Zinc finger and SCAN domain-containing protein 26 (ZSCAN26), Homo sapiens

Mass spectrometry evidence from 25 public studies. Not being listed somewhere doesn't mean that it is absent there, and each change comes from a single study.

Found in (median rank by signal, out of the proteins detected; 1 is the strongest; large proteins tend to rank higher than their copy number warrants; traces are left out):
• BLM cells [no. 2400 of 7700 (1 study)]
• ERα-CALUX cells [no. 2500 of 4700 (1 study)]
• AsPC-1 cells [no. 3300 of 6700 (1 study)]
• AML cells [no. 4000 of 6600 (1 study)]
• D283 Med cells [no. 5700 of 9600 (1 study)]
• RKO cells [no. 5200 of 7400 (1 study)]
• SK-MEL-147 cells [no. 5500 of 8000 (1 study)]
• iPSC-derived macrophages [no. 6000 of 9100 (1 study)]
• MDA-MB-231 cells [no. 6300 of 9400 (1 study)]
• HEK293 cells [no. 6800 of 9800 (2 studies, 6000 to 7600)]
• LS180 cells [no. 7500 of 11000 (1 study)]

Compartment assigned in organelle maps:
• nucleus [NCI-H1568 cells, NCI-H2009 cells, NCI-H727 cells, HEK293 cells]

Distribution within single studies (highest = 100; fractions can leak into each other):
• AsPC-1 cells 100, SW1990 cells 1, MIA PaCa-2 cells 1, PANC-1 cells 1, down to Panc 10.05 cells 1
• fractions of neural stem cells: nucleus 100, whole 61, cytosol 37

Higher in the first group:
• primary human CD4 T cells | 1000 U interferon-beta vs vehicle at time point 7 | quantified only in 1000U t7 (n=4)
• human HEK293 cells | ATP5F1B knockout vs wild type | quantified only in ATP5F1B KO (n=3)
• human HEK293T cells | cysteine-free medium vs complete medium (24 h) | 2× (n=4)
• H9 human embryonic stem cells differentiating into induced neurons by NGN2 induction | day 4 vs day 0 of neuronal differentiation | 1.5× (n=2)
• H9 human embryonic stem cells differentiating into induced neurons by NGN2 induction | day 6 vs day 0 of neuronal differentiation | 1.4× (n=2)
• H9 human embryonic stem cells differentiating into induced neurons by NGN2 induction | day 8 vs day 0 of neuronal differentiation | 1.4× (n=2)
• H9 human embryonic stem cells differentiating into induced neurons by NGN2 induction | day 10 vs day 0 of neuronal differentiation | 1.4× (n=2)
• H9 human embryonic stem cells differentiating into induced neurons by NGN2 induction | day 12 vs day 0 of neuronal differentiation | 1.4× (n=2)
• human iPSC-derived cells carrying doxycycline-inducible NGN2, cultured feeder-free | day 14 of neuronal induction vs undifferentiated iPSCs | 2.2× (n=3)
• early-stage non-small cell lung cancer tumours | large cell neuroendocrine carcinoma vs adenocarcinoma | 1.3× (n=10)
• human ReNcell neural stem cells differentiated into neurons | day 3 vs day 0 of neuronal induction, 2D culture | 1.5× (n=2)

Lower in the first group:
• primary B cells isolated from human peripheral blood and cultured | EBV infection (2 days) vs uninfected | 1.7× (n=3)
• primary B cells isolated from human peripheral blood and cultured | EBV infection (4 days) vs uninfected | 3.1× (n=3)
• primary B cells isolated from human peripheral blood and cultured | EBV infection (7 days) vs uninfected | 2.8× (n=3)
• primary B cells isolated from human peripheral blood and cultured | EBV infection (14 days) vs uninfected | 3× (n=3)
• primary B cells isolated from human peripheral blood and cultured | EBV infection (28 days) vs uninfected | 3.1× (n=3)
• human HepG2 hepatoma cells | acetaminophen vs DMSO vehicle | 1.8× (n=3)
• human K562 cells | 10-fold excess cysteine vs complete medium (24 h) | 2.1× (n=4)
• human MDA-MB-231 breast cancer cells | palbociclib (7 days) vs DMSO, in serum-containing medium | 2.9× (n=2)
• human MDA-MB-231 breast cancer cells | palbociclib (7 days) vs DMSO, serum-free medium for the last 24 h | 2.6× (n=3)
• human ReNcell neural stem cells differentiated into neurons | day 18 vs day 0 of neuronal induction, 3D culture | 1.7× (n=2)
• human VCaP prostate cancer cells after 2 days in hormone-deprived medium | 1 nM R1881 for 28 h vs DMSO | 2.4× (n=3)

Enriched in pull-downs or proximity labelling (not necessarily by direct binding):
• anti-FLAG pull-downs from human HEK293T cells | FLAG-SCRIB pull-down vs control pull-down | quantified only in SCRIB bait (n=9)

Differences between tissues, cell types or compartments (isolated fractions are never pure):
• human neural stem cells | nucleus vs whole cell input | 1.6× higher (n=4)
• human neural stem cells | nucleus vs cytosol | 2.5× higher (n=4)